# PA14_64470, MOSC domain-containing protein in Pseudomonas aeruginosa [A0A0H2ZHY3]

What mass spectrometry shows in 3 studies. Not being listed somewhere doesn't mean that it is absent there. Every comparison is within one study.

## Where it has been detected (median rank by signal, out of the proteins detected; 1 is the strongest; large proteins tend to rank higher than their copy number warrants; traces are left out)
cultured cells: #1600 of 3300 (2 studies, 800 to 2400)

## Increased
10 h vs 1 h of growth [Pseudomonas aeruginosa PA14 liquid cultures]: 1.6-fold (n=4)

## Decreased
3 h vs 1 h of growth [Pseudomonas aeruginosa PA14 liquid cultures]: 2.1-fold (n=4)